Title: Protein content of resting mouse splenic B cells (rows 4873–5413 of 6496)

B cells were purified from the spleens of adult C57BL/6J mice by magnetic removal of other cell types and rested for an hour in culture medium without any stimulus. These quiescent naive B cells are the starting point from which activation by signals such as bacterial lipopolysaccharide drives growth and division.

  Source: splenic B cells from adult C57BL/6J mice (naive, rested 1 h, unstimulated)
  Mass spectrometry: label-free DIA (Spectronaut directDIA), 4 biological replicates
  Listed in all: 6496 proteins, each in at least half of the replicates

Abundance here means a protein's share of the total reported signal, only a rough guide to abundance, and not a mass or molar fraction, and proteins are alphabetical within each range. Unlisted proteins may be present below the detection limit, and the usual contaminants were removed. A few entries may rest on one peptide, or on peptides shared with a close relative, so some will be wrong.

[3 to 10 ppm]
  Aar2, Protein AAR2 homolog
  Abca3, Phospholipid-transporting ATPase ABCA3
  Abcc1, Multidrug resistance-associated protein 1
  Abcg3, ATP-binding cassette sub-family G member 3
  Abhd14b, Putative protein-lysine deacylase ABHD14B
  Abhd17a, Alpha/beta hydrolase domain-containing protein 17A
  Acad11, Acyl-CoA dehydrogenase family member 11
  Acad8, Isobutyryl-CoA dehydrogenase, mitochondrial
  Acbd5, Acyl-CoA-binding domain-containing protein 5
  Actr6, Actin-related protein 6
  Adat3, Probable inactive tRNA-specific adenosine deaminase-like protein 3
  Agpat2, 1-acyl-sn-glycerol-3-phosphate acyltransferase beta
  Akap10, A-kinase anchor protein 10, mitochondrial
  Alg11, GDP-Man:Man(3)GlcNAc(2)-PP-Dol alpha-1,2-mannosyltransferase
  Ammecr1l, AMMECR1-like protein
  Anapc10, Anaphase-promoting complex subunit 10
  Ankrd10, Ankyrin repeat domain-containing protein 10
  Ankrd28, Serine/threonine-protein phosphatase 6 regulatory ankyrin repeat subunit A
  Ap3s1, AP-3 complex subunit sigma-1
  Ap3s2, AP-3 complex subunit sigma-2
  Ap4b1, AP-4 complex subunit beta-1
  Ap4e1, AP-4 complex subunit epsilon-1
  Ap4m1, AP-4 complex subunit mu-1
  Aplf, Aprataxin and PNK-like factor
  Arhgap24, Rho GTPase-activating protein 24
  Arid3b, AT-rich interactive domain-containing protein 3B
  Arl5a, ADP-ribosylation factor-like protein 5A
  Armc6, Armadillo repeat-containing protein 6
  Arnt, Aryl hydrocarbon receptor nuclear translocator
  Asb6, Ankyrin repeat and SOCS box protein 6
  Ascc1, Activating signal cointegrator 1 complex subunit 1
  Ascc2, Activating signal cointegrator 1 complex subunit 2
  Atf2, Cyclic AMP-dependent transcription factor ATF-2
  Atf7, Cyclic AMP-dependent transcription factor ATF-7
  Atp5mc2/Atp5mc3/Atp5mc1, ATP synthase F(0) complex subunit C2, mitochondrial
  Atpaf1, ATP synthase mitochondrial F1 complex assembly factor 1
  B3GNT2, N-acetyllactosaminide beta-1,3-N-acetylglucosaminyltransferase 2
  Bahd1, Bromo adjacent homology domain-containing 1 protein
  Bap1, Ubiquitin carboxyl-terminal hydrolase BAP1
  Bcl2, Apoptosis regulator Bcl-2
  Bcl6, B-cell lymphoma 6 protein homolog
  Bcl9l, B-cell CLL/lymphoma 9-like protein
  Bdp1, Transcription factor TFIIIB component B'' homolog
  Bet1l, BET1-like protein
  Bnip2, BCL2/adenovirus E1B 19 kDa protein-interacting protein 2
  Bpnt2, Golgi-resident adenosine 3',5'-bisphosphate 3'-phosphatase
  Braf, Serine/threonine-protein kinase B-raf
  Brpf3, Bromodomain and PHD finger-containing protein 3
  Calcoco1, Calcium-binding and coiled-coil domain-containing protein 1
  Camk2g, Calcium/calmodulin-dependent protein kinase type II subunit gamma
  Camkk2, Calcium/calmodulin-dependent protein kinase kinase 2
  Card19, Caspase recruitment domain-containing protein 19
  Casc3, Protein CASC3
  Casp7, Caspase-7
  Casp9, Caspase-9
  Ccdc59, Thyroid transcription factor 1-associated protein 26
  Ccdc71, Coiled-coil domain-containing protein 71
  Ccdc77, Coiled-coil domain-containing protein 77
  Ccnc, Cyclin-C
  Ccnl1, Cyclin-L1
  Ccr6, C-C chemokine receptor type 6
  Ccs, Copper chaperone for superoxide dismutase
  Cd9, CD9 antigen
  Cdc34, Ubiquitin-conjugating enzyme E2 R1
  Cdk19, Cyclin-dependent kinase 19
  Cdk4, Cyclin-dependent kinase 4
  Ceacam1, Cell adhesion molecule CEACAM1
  Cecr2, Chromatin remodeling regulator CECR2
  Cenatac, Centrosomal AT-AC splicing factor
  Cenpo, Centromere protein O
  Cenpq, Centromere protein Q
  Cep44, Centrosomal protein of 44 kDa
  Cep68, Centrosomal protein of 68 kDa
  Cep78, Centrosomal protein of 78 kDa
  Cep95, Centrosomal protein of 95 kDa
  Cfap36, Cilia- and flagella-associated protein 36
  Chek2, Serine/threonine-protein kinase Chk2
  Chmp1b2, Charged multivesicular body protein 1B2
  Chmp7, Charged multivesicular body protein 7
  Clasrp, CLK4-associating serine/arginine rich protein
  Clcn3, H(+)/Cl(-) exchange transporter 3
  Clk4, Dual specificity protein kinase CLK4
  Cmc2, COX assembly mitochondrial protein 2 homolog
  Cmtm6, CKLF-like MARVEL transmembrane domain-containing protein 6
  Cmtr2, Cap-specific mRNA (nucleoside-2'-O-)-methyltransferase 2
  Cnot4, CCR4-NOT transcription complex subunit 4
  Cnst, Consortin
  Coq4, Ubiquinone biosynthesis protein COQ4 homolog, mitochondrial
  Coq7, NADPH-dependent 3-demethoxyubiquinone 3-hydroxylase, mitochondrial
  Cox15, Heme A synthase COX15
  Cox20, Cytochrome c oxidase assembly protein COX20, mitochondrial
  Cox5b, Cytochrome c oxidase subunit 5B, mitochondrial
  Cox7a2l, Cytochrome c oxidase subunit 7A2-like, mitochondrial
  Crtc1, CREB-regulated transcription coactivator 1
  Cryz, Quinone oxidoreductase
  Ctdnep1, CTD nuclear envelope phosphatase 1
  Ctdsp1, Carboxy-terminal domain RNA polymerase II polypeptide A small phosphatase 1
  Cuedc2, CUE domain-containing protein 2
  Cyb5a, Cytochrome b5
  Cyp39a1, 24-hydroxycholesterol 7-alpha-hydroxylase
  D17h6s53e, Uncharacterized protein C6orf47 homolog
  Dcp2, m7GpppN-mRNA hydrolase
  Degs1, Sphingolipid delta(4)-desaturase DES1
  Depdc5, GATOR1 complex protein DEPDC5
  Dgke, Diacylglycerol kinase epsilon
  Dhrs11, Dehydrogenase/reductase SDR family member 11
  Dmac2l, ATP synthase subunit s, mitochondrial
  Dnah11, E9Q7Dynein, axonemal, heavy chain 11
  Dnajb12, DnaJ homolog subfamily B member 12
  Dnajb5, DnaJ homolog subfamily B member 5
  Dnajc19, Mitochondrial import inner membrane translocase subunit TIM14
  Dnajc21, DnaJ homolog subfamily C member 21
  Dnase2, Deoxyribonuclease-2-alpha
  Dph6, Diphthine--ammonia ligase
  Dpy19l3, Protein C-mannosyl-transferase DPY19L3
  Dtd2, D-aminoacyl-tRNA deacylase 2
  Dtx2, Probable E3 ubiquitin-protein ligase DTX2
  Dusp11, RNA/RNP complex-1-interacting phosphatase
  Dxo, Decapping and exoribonuclease protein
  Dym, Dymeclin
  Eaf1, ELL-associated factor 1
  Ebag9, Receptor-binding cancer antigen expressed on SiSo cells
  Ect2l, A0A140Epithelial cell transforming sequence 2 oncogene-like
  Eef1akmt2, EEF1A lysine methyltransferase 2
  Egr3, Early growth response protein 3
  Eif2ak3, Eukaryotic translation initiation factor 2-alpha kinase 3
  Elovl1, Very long chain fatty acid elongase 1
  Elp6, Elongator complex protein 6
  Emc10, ER membrane protein complex subunit 10
  Emp3, Epithelial membrane protein 3
  Eno3, Beta-enolase
  Epc2, Enhancer of polycomb homolog 2
  Eri3, ERI1 exoribonuclease 3
  Erlec1, Endoplasmic reticulum lectin 1
  Etv6, Transcription factor ETV6
  Fahd1, Oxaloacetate tautomerase FAHD1, mitochondrial
  Fam118b, Protein FAM118B
  Fam169b, Protein FAM169B
  Fam193a, Protein FAM193A
  Fam20b, Glycosaminoglycan xylosylkinase
  Fam76a, Protein FAM76A
  Fam91a1, Protein FAM91A1
  Fastkd5, FAST kinase domain-containing protein 5, mitochondrial
  Fbxl20, F-box/LRR-repeat protein 20
  Fcgrt, IgG receptor FcRn large subunit p51
  Fcrl5, Fc receptor-like protein 5
  Flcn, Folliculin
  Flot2, Flotillin-2
  Foxn3, Forkhead box protein N3
  Foxo3, Forkhead box protein O3
  Foxp4, Forkhead box protein P4
  Fuca1, Tissue alpha-L-fucosidase
  Fut8, Alpha-(1,6)-fucosyltransferase
  Fyco1, FYVE and coiled-coil domain-containing protein 1
  Gatad1, GATA zinc finger domain-containing protein 1
  Gcat, 2-amino-3-ketobutyrate coenzyme A ligase, mitochondrial
  Gdap2, Ganglioside-induced differentiation-associated protein 2
  Gde1, Glycerophosphodiester phosphodiesterase 1
  Gemin2, Gem-associated protein 2
  Ghdc, GH3 domain-containing protein
  Gins3, DNA replication complex GINS protein PSF3
  Glipr2, Golgi-associated plant pathogenesis-related protein 1
  Gpam, Glycerol-3-phosphate acyltransferase 1, mitochondrial
  Gpn1, GPN-loop GTPase 1
  Gpr107, Protein GPR107
  Gps2, G protein pathway suppressor 2
  Gramd2b, GRAM domain-containing protein 2B
  Gse1, Genetic suppressor element 1
  Gtf2a1, Transcription initiation factor IIA subunit 1
  Gtf2h3, General transcription factor IIH subunit 3
  Gtf2ird2, General transcription factor II-I repeat domain-containing protein 2
  Gtpbp8, GTP-binding protein 8
  Hal, Histidine ammonia-lyase
  Helz, Probable helicase with zinc finger domain
  Hic2, Hypermethylated in cancer 2 protein
  Hide1, Protein HIDE1
  Hif1an, Hypoxia-inducible factor 1-alpha inhibitor
  Hikeshi, Protein Hikeshi
  Hivep2, Transcription factor HIVEP2
  Hmces, Abasic site processing protein HMCES
  Hsd17b7, 3-keto-steroid reductase/17-beta-hydroxysteroid dehydrogenase 7
  Ice1, Little elongation complex subunit 1
  Ifit3, Interferon-induced protein with tetratricopeptide repeats 3
  Ifrd1, Interferon-related developmental regulator 1
  Ikzf5, Zinc finger protein Pegasus
  Il1rap, Interleukin-1 receptor accessory protein
  Il21r, Interleukin-21 receptor
  Inf2, Inverted formin-2
  Ino80e, D3Z3INO80 complex subunit E
  Inpp4b, Type II inositol 3,4-bisphosphate 4-phosphatase
  Iqcb1, IQ calmodulin-binding motif-containing protein 1
  Ireb2, Iron-responsive element-binding protein 2
  Irgm2, Immunity-related GTPase family M protein 2
  Irgq, Immunity-related GTPase family Q protein
  Isca1, Iron-sulfur cluster assembly 1 homolog, mitochondrial
  Isca2, Iron-sulfur cluster assembly 2 homolog, mitochondrial
  Isoc2a, Isochorismatase domain-containing protein 2A
  Itfg1, T-cell immunomodulatory protein
  Itga6, Integrin alpha-6
  Itgb1bp1, Integrin beta-1-binding protein 1
  Itprid2, Protein ITPRID2
  Jakmip2, D3Janus kinase and microtubule interacting protein 2
  Jpt1, Jupiter microtubule associated homolog 1
  Jtb, Protein JTB
  Jund, Transcription factor JunD
  Kansl2, KAT8 regulatory NSL complex subunit 2
  Kctd10, BTB/POZ domain-containing adapter for CUL3-mediated RhoA degradation protein 3
  Kdm5c, Lysine-specific demethylase 5C
  Kdm6a, Lysine-specific demethylase 6A
  Kiaa0319l, Dyslexia-associated protein KIAA0319-like protein
  Kif20b, Kinesin-like protein KIF20B
  Knop1, Lysine-rich nucleolar protein 1
  Lipt1, Lipoyl amidotransferase LIPT1, mitochondrial
  Lipt2, Octanoyl-[acyl-carrier-protein]:protein N-octanoyltransferase LIPT2, mitochondrial
  Lsm14b, Protein LSM14 homolog B
  Lxn, Latexin
  Ly6e, Lymphocyte antigen 6E
  Mad2l1bp, MAD2L1-binding protein
  Mapk7, Mitogen-activated protein kinase 7
  Marf1, Meiosis regulator and mRNA stability factor 1
  Mast3, Microtubule-associated serine/threonine-protein kinase 3
  Maz, Myc-associated zinc finger protein
  Mbd4, Methyl-CpG-binding domain protein 4
  Med25, Mediator of RNA polymerase II transcription subunit 25
  Med8, Mediator of RNA polymerase II transcription subunit 8
  Mettl2, tRNA N(3)-cytidine methyltransferase METTL2
  Mfsd5, Molybdate-anion transporter
  Mgmt, Methylated-DNA--protein-cysteine methyltransferase
  Mgst1, Microsomal glutathione S-transferase 1
  Micall1, MICAL-like protein 1
  Mien1, Migration and invasion enhancer 1
  Mif4gd, MIF4G domain-containing protein
  Mindy2, Ubiquitin carboxyl-terminal hydrolase MINDY-2
  Mitd1, MIT domain-containing protein 1
  Mllt6, MLLT6
  Mmgt1, ER membrane protein complex subunit 5
  Mnt, Max-binding protein MNT
  Mpo, Myeloperoxidase
  Mpv17, Mitochondrial inner membrane protein Mpv17
  Mrm1, rRNA methyltransferase 1, mitochondrial
  Mrm3, rRNA methyltransferase 3, mitochondrial
  Mrpl32, Large ribosomal subunit protein bL32m
  Mrpl49, Large ribosomal subunit protein mL49
  Mrpl51, Large ribosomal subunit protein mL51
  Mrpl53, Large ribosomal subunit protein mL53
  Mrpl54, Large ribosomal subunit protein mL54
  Mrps24, Small ribosomal subunit protein uS3m
  mt-Nd2, NADH-ubiquinone oxidoreductase chain 2
  Mterf2, Transcription termination factor 2, mitochondrial
  Mtg1, Mitochondrial ribosome-associated GTPase 1
  Mthfsd, Methenyltetrahydrofolate synthase domain-containing protein
  Mtmr2, Phosphatidylinositol-3,5-bisphosphate 3-phosphatase MTMR2
  Mtrf1l, Peptide chain release factor 1-like, mitochondrial
  Myl9, Myosin regulatory light polypeptide 9
  Mysm1, Deubiquitinase MYSM1
  Naa30, N-alpha-acetyltransferase 30
  Naaa, N-acylethanolamine-hydrolyzing acid amidase
  Nadk, NAD kinase
  Nadsyn1, Glutamine-dependent NAD(+) synthetase
  Ncapd3, Condensin-2 complex subunit D3
  Ncapg2, Condensin-2 complex subunit G2
  Nde1, Nuclear distribution protein nudE homolog 1
  Ndufa3, NADH dehydrogenase [ubiquinone] 1 alpha subcomplex subunit 3
  Necap1, Adaptin ear-binding coat-associated protein 1
  Nemp2, Nuclear envelope integral membrane protein 2
  Nepro, Nucleolus and neural progenitor protein
  Nfkbib, NF-kappa-B inhibitor beta
  Nfkbid, NF-kappa-B inhibitor delta
  Nfu1, NFU1 iron-sulfur cluster scaffold homolog, mitochondrial
  Nfyb, Nuclear transcription factor Y subunit beta
  Nkapd1, E9NKAP domain containing 1
  Nlrc4, NLR family CARD domain-containing protein 4
  Nopchap1, NOP protein chaperone 1
  Npat, Protein NPAT
  Nr2c2ap, Nuclear receptor 2C2-associated protein
  Nsd2, Histone-lysine N-methyltransferase NSD2
  Nt5dc3, 5'-nucleotidase domain-containing protein 3
  Ntmt1, N-terminal Xaa-Pro-Lys N-methyltransferase 1
  Nudt9, ADP-ribose pyrophosphatase, mitochondrial
  Nufip2, FMR1-interacting protein NUFIP2
  Nup42, Nucleoporin NUP42
  Nxn, Nucleoredoxin
  Ogfod3, 2-oxoglutarate and iron-dependent oxygenase domain-containing protein 3
  Ormdl2, ORM1-like protein 2
  Otud6b, Deubiquitinase OTUD6B
  Otulinl, Inactive ubiquitin thioesterase OTULINL
  P01630, Ig kappa chain V-II region 7S34.1
  P01660, Ig kappa chain V-III region PC 3741/TEPC 111
  P04945, Ig kappa chain V-VI region NQ2-6.1
  Pagr1a, PAXIP1-associated glutamate-rich protein 1A
  Parvb, Beta-parvin
  Pced1b, PC-esterase domain-containing protein 1B
  Pcmtd1, Protein-L-isoaspartate O-methyltransferase domain-containing protein 1
  Pcmtd2, Protein-L-isoaspartate O-methyltransferase domain-containing protein 2
  Pctp, Phosphatidylcholine transfer protein
  Pcyox1l, Prenylcysteine oxidase 1-like
  Pdcd7, Programmed cell death protein 7
  Pde6d, Retinal rod rhodopsin-sensitive cGMP 3',5'-cyclic phosphodiesterase subunit delta
  Pex1, Peroxisomal ATPase PEX1
  Pex3, Peroxisomal biogenesis factor 3
  Pex5, Peroxisomal targeting signal 1 receptor
  Pfdn4, E9Q6Prefoldin subunit 4
  Phaf1, Phagosome assembly factor 1
  Phf12, PHD finger protein 12
  Phf20, PHD finger protein 20
  Pigb, GPI alpha-1,2-mannosyltransferase 3
  Pigx, GPI alpha-1,4-mannosyltransferase I, stabilizing subunit
  Pip4p2, Type 2 phosphatidylinositol 4,5-bisphosphate 4-phosphatase
  Pitpnm2, Membrane-associated phosphatidylinositol transfer protein 2
  Pknox1, Homeobox protein PKNOX1
  Pla2g15, Lysosomal phospholipase A and acyltransferase
  Plcg1, 1-phosphatidylinositol 4,5-bisphosphate phosphodiesterase gamma-1
  Plekha1, Pleckstrin homology domain-containing family A member 1
  Plekhm1, Pleckstrin homology domain-containing family M member 1
  Pls1, Plastin-1
  Pms2, Mismatch repair endonuclease PMS2
  Pnpla8, Calcium-independent phospholipase A2-gamma
  Pofut2, GDP-fucose protein O-fucosyltransferase 2
  Poll, DNA polymerase lambda
  Polr1h, DNA-directed RNA polymerase I subunit RPA12
  Polr2d, DNA-directed RNA polymerase II subunit RPB4
  Polr2l, DNA-directed RNA polymerases I, II, and III subunit RPABC5
  Pop5, Ribonuclease P/MRP protein subunit POP5
  Pou2af1, POU domain class 2-associating factor 1
  Ppfibp2, Liprin-beta-2
  Pphln1, Periphilin-1
  Ppp1r14b, Protein phosphatase 1 regulatory subunit 14B
  Ppp2r2d, Serine/threonine-protein phosphatase 2A 55 kDa regulatory subunit B delta isoform
  Ppp2r3c, Serine/threonine-protein phosphatase 2A regulatory subunit B'' subunit gamma
  Ppp3cc, Serine/threonine-protein phosphatase 2B catalytic subunit gamma isoform
  Prag1, Inactive tyrosine-protein kinase PRAG1
  Prdm10, PR domain zinc finger protein 10
  Prkx, cAMP-dependent protein kinase catalytic subunit PRKX
  Prmt7, Protein arginine N-methyltransferase 7
  Prorsd1, Prolyl-tRNA synthetase associated domain-containing protein 1
  Prxl2b, Prostamide/prostaglandin F synthase
  Ptdss1, Phosphatidylserine synthase 1
  Pten, Phosphatidylinositol 3,4,5-trisphosphate 3-phosphatase and dual-specificity protein phosphatase PTEN
  Ptpn7, Tyrosine-protein phosphatase non-receptor type 7
  Pwwp2a, PWWP domain-containing protein 2A
  Q3U6N9, UPF0488 protein C8orf33 homolog
  Q3UE31, Uncharacterized protein KIAA0930 homolog
  Q5XFZ0, UPF0711 protein C18orf21 homolog
  Q8BGC1, UPF0489 protein C5orf22 homolog
  Q8WUR0, Protein C19orf12 homolog
  Q9CRC3, UPF0235 protein C15orf40 homolog
  Q9CWU4, UPF0690 protein C1orf52 homolog
  R3hcc1l, Coiled-coil domain-containing protein R3HCC1L
  Rab29, Ras-related protein Rab-7L1
  Rab2b, Ras-related protein Rab-2B
  Rab32, Ras-related protein Rab-32
  Rab6b, Ras-related protein Rab-6B
  Rabggtb, Geranylgeranyl transferase type-2 subunit beta
  Rad1, Cell cycle checkpoint protein RAD1
  Rad9a, Cell cycle checkpoint control protein RAD9A
  Rb1cc1, RB1-inducible coiled-coil protein 1
  Rbis, Ribosomal biogenesis factor
  Rbms1, RNA-binding motif, single-stranded-interacting protein 1
  Rcc1l, RCC1-like G exchanging factor-like protein
  Rchy1, RING finger and CHY zinc finger domain-containing protein 1
  Rcn1, Reticulocalbin-1
  Reep3, Receptor expression-enhancing protein 3
  Resf1, Retroelement silencing factor 1
  Retreg1, Reticulophagy regulator 1
  Rflnb, Refilin-B
  Rgl2, Ral guanine nucleotide dissociation stimulator-like 2
  Rhoh, Rho-related GTP-binding protein RhoH
  Rilpl2, RILP-like protein 2
  Rnaseh1, Ribonuclease H1
  Rnf14, E3 ubiquitin-protein ligase RNF14
  Rnf25, E3 ubiquitin-protein ligase RNF25
  Rnf7, RING-box protein 2
  Rpe, Ribulose-phosphate 3-epimerase
  Rplp1, Large ribosomal subunit protein P1
  Rpp14, Ribonuclease P protein subunit p14
  Rps6kb1, Ribosomal protein S6 kinase beta-1
  Rpusd3, Mitochondrial mRNA pseudouridine synthase Rpusd3
  Rreb1, Ras-responsive element-binding protein 1
  Rsl24d1, Probable ribosome biogenesis protein RLP24
  Rubcnl, Protein associated with UVRAG as autophagy enhancer
  Rufy2, RUN and FYVE domain-containing protein 2
  Rusf1, RUS family member 1
  Rwdd4, RWD domain-containing protein 4
  S100a13, Protein S100-A13
  Scrn3, Secernin-3
  Sdf4, 45 kDa calcium-binding protein
  Sdhd, Succinate dehydrogenase [ubiquinone] cytochrome b small subunit, mitochondrial
  Senp6, Sentrin-specific protease 6
  Setd7, Histone-lysine N-methyltransferase SETD7
  Sfmbt1, Scm-like with four MBT domains protein 1
  Sgsh, Q3N-sulfoglucosamine sulfohydrolase
  Sh3pxd2a, SH3 and PX domain-containing protein 2A
  Sik3, Serine/threonine-protein kinase SIK3
  Slc14a1, Urea transporter 1
  Slc25a32, Solute carrier family 25 member 32
  Slc27a1, Long-chain fatty acid transport protein 1
  Slc29a1, Equilibrative nucleoside transporter 1
  Slc2a3, Solute carrier family 2, facilitated glucose transporter member 3
  Slc35a3, UDP-N-acetylglucosamine transporter
  Slc35e1, Solute carrier family 35 member E1
  Slc38a10, Solute carrier family 38 member 10
  Slc38a7, Sodium-coupled neutral amino acid transporter 7
  Slc4a2, Anion exchange protein 2
  Slc7a1, High affinity cationic amino acid transporter 1
  Slc7a6, Y+L amino acid transporter 2
  Slc9a1, Sodium/hydrogen exchanger 1
  Slc9a6, Sodium/hydrogen exchanger 6
  Smcr8, Guanine nucleotide exchange protein SMCR8
  Smn1, Survival motor neuron protein
  Smtnl2, Smoothelin-like protein 2
  Smug1, Single-strand selective monofunctional uracil DNA glycosylase
  Smyd3, Histone-lysine N-methyltransferase SMYD3
  Snn, Stannin
  Snx11, Sorting nexin-11
  Sos1, Son of sevenless homolog 1
  Sp4, Transcription factor Sp4
  Spata22, Spermatogenesis-associated protein 22
  Specc1l, Cytospin-A
  Sppl2a, Signal peptide peptidase-like 2A
  Spryd7, SPRY domain-containing protein 7
  Srf, Serum response factor
  Srgap2, SLIT-ROBO Rho GTPase-activating protein 2
  Srpk3, SRSF protein kinase 3
  Ssna1, Microtubule nucleation factor SSNA1
  St14, Suppressor of tumorigenicity 14 protein homolog
  St3gal1, CMP-N-acetylneuraminate-beta-galactosamide-alpha-2,3-sialyltransferase 1
  Stambp, STAM-binding protein
  Stard3, StAR-related lipid transfer protein 3
  Stard7, StAR-related lipid transfer protein 7, mitochondrial
  Stom, Stomatin
  Stx16, Syntaxin-16
  Stx17, Syntaxin-17
  Sumf2, Inactive C-alpha-formylglycine-generating enzyme 2
  Supt20h, Transcription factor SPT20 homolog
  Tada1, Transcriptional adapter 1
  Tada2b, D3Z4Transcriptional adapter
  Taf12, Transcription initiation factor TFIID subunit 12
  Taf1b, TATA box-binding protein-associated factor RNA polymerase I subunit B
  Tango6, Transport and Golgi organization protein 6 homolog
  Taok1, Serine/threonine-protein kinase TAO1
  Tarbp1, tRNA (guanosine(18)-2'-O)-methyltransferase TARBP1
  Tarbp2, RISC-loading complex subunit TARBP2
  Tatdn1, Deoxyribonuclease TATDN1
  Tbc1d22b, Q80TBC1 domain family, member 22B
  Tcf12, Transcription factor 12
  Tcf3, Transcription factor E2-alpha
  Tcp11l2, T-complex protein 11-like protein 2
  Tdg, G/T mismatch-specific thymine DNA glycosylase
  Tefm, Transcription elongation factor, mitochondrial
  Tent2, Poly(A) RNA polymerase GLD2
  Tgoln1, Trans-Golgi network integral membrane protein 1
  Them4, Acyl-coenzyme A thioesterase THEM4
  Tifa, TRAF-interacting protein with FHA domain-containing protein A
  Tigar, Fructose-2,6-bisphosphatase TIGAR
  Tigd2, Tigger transposable element-derived protein 2
  Timeless, Protein timeless homolog
  Timm21, Mitochondrial import inner membrane translocase subunit Tim21
  Timmdc1, Complex I assembly factor TIMMDC1, mitochondrial
  Tkfc, Triokinase/FMN cyclase
  Tm9sf1, Transmembrane 9 superfamily member 1
  Tmc8, Transmembrane channel-like protein 8
  Tmcc1, Transmembrane and coiled-coil domains protein 1
  Tmco6, Transmembrane and coiled-coil domain-containing protein 6
  Tmem126b, Complex I assembly factor TMEM126B, mitochondrial
  Tmem186, Transmembrane protein 186
  Tmem245, Transmembrane protein 245
  Tmem258, Dolichyl-diphosphooligosaccharide--protein glycosyltransferase subunit TMEM258
  Tmem259, Membralin
  Tmem63a, Mechanosensitive cation channel TMEM63A
  Tmem97, Sigma intracellular receptor 2
  Tmprss13, Transmembrane protease serine 13
  Tmsb10, Thymosin beta-10
  Tmt1a, A0A2R8Methyltransferase like 7A1
  Tmub1, Transmembrane and ubiquitin-like domain-containing protein 1
  Tnfaip3, Tumor necrosis factor alpha-induced protein 3
  Tnfrsf13b, Tumor necrosis factor receptor superfamily member 13B
  Tnk2, Activated CDC42 kinase 1
  Tnrc6c, Trinucleotide repeat-containing gene 6C protein
  Tprn, Taperin
  Traf1, TNF receptor-associated factor 1
  Traf7, E3 ubiquitin-protein ligase TRAF7
  Trafd1, TRAF-type zinc finger domain-containing protein 1
  Trappc14, Trafficking protein particle complex subunit 14
  Treml1, Trem-like transcript 1 protein
  Trim12a, Tripartite motif-containing protein 12A
  Trim26, Tripartite motif-containing protein 26
  Trim32, E3 ubiquitin-protein ligase TRIM32
  Trim46, Tripartite motif-containing protein 46
  Trmt10a, tRNA methyltransferase 10 homolog A
  Trmt11, tRNA (guanine(10)-N(2))-methyltransferase TRMT11
  Trnau1ap, tRNA selenocysteine 1-associated protein 1
  Tsen2, tRNA-splicing endonuclease subunit Sen2
  Tspan14, Tetraspanin-14
  Tspyl1, Testis-specific Y-encoded-like protein 1
  Ttc39b, Tetratricopeptide repeat protein 39B
  Ttc9c, Tetratricopeptide repeat protein 9C
  Tti2, TELO2-interacting protein 2
  Tuba1c, Tubulin alpha-1C chain
  Tubb3, Tubulin beta-3 chain
  Tubgcp5, Gamma-tubulin complex component 5
  Txlng, Gamma-taxilin
  Tyw5, tRNA wybutosine-synthesizing protein 5
  Ubl4a, Ubiquitin-like protein 4A
  Ubn2, Ubinuclein-2
  Ugdh, UDP-glucose 6-dehydrogenase
  Ung, Uracil-DNA glycosylase
  Uros, Uroporphyrinogen-III synthase
  Usf2, Upstream stimulatory factor 2
  Uty, Histone demethylase UTY
  Vmp1, Vacuole membrane protein 1
  Washc3, WASH complex subunit 3
  Wdr13, WD repeat-containing protein 13
  Wdr83, WD repeat domain-containing protein 83
  Wdr90, WD repeat-containing protein 90
  Xpa, DNA repair protein complementing XP-A cells homolog
  Yaf2, YY1-associated factor 2
  Yeats2, YEATS domain-containing protein 2
  Ypel5, Protein yippee-like 5
  Zbtb17, Zinc finger and BTB domain-containing protein 17
  Zc3h10, Zinc finger CCCH domain-containing protein 10
  Zc3h12a, Endoribonuclease ZC3H12A
  Zc3h7a, E9Zinc finger CCCH type containing 7 A
  Zc3h7b, F8Zinc finger CCCH type containing 7B
  Zcchc10, Zinc finger CCHC domain-containing protein 10
  Zcrb1, Zinc finger CCHC-type and RNA-binding motif-containing protein 1
  Zdhhc17, Palmitoyltransferase ZDHHC17
  Zdhhc5, Palmitoyltransferase ZDHHC5
  Zeb1, Zinc finger E-box-binding homeobox 1
  Zfp36l1, mRNA decay activator protein ZFP36L1
  Zfyve1, Zinc finger FYVE domain-containing protein 1
  Zfyve19, Abscission/NoCut checkpoint regulator
  Zmiz2, Zinc finger MIZ domain-containing protein 2
  Znf280d, Zinc finger protein 280D
  Znf451, E3 SUMO-protein ligase ZNF451
  Znf574, Zinc finger protein 574
  Znf639, Zinc finger protein 639
  Znf652, Zinc finger protein 652
  Znf687, Zinc finger protein 687
  Znf865, Zinc finger protein 865
  Zswim8, Zinc finger SWIM domain-containing protein 8
  Zwint, Outer kinetochore KNL1 complex subunit ZWINT